B0564.2 (Fe2OG dioxygenase domain-containing protein), Caenorhabditis elegans

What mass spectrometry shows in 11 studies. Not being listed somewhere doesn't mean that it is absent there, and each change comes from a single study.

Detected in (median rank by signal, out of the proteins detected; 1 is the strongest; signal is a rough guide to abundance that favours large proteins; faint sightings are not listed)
whole organism: #2600 of 4500 (3 studies, 2500 to 2600)
whole animal: #2900 of 5000 (3 studies, 2600 to 3400)
whole body: #3200 of 5100 (3 studies, 1900 to 3400)
young adult: #3500 of 5400 (1 study)

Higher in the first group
daf-2(e1370) vs wild type, both at day 15 of adulthood, in whole adult C. elegans worms: 3.9-fold (n=4)

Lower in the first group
day 15 vs day 1 of adulthood, wild type, in whole adult C. elegans worms: 2-fold (n=4)